Title: A0A3B6NQQ3 – Metal-dependent protein hydrolase in Triticum aestivum

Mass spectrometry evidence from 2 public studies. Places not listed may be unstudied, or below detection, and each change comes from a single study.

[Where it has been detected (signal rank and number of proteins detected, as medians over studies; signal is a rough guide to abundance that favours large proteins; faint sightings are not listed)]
  root: no. 770 of 6100 (1 study)
  leaf: no. 990 of 4100 (1 study)

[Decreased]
  drought (20% PEG-6000, 8 days) vs control, in leaves of hydroponically grown wheat seedlings (cultivar Leningradskaya 6): 1.4-fold (n=3)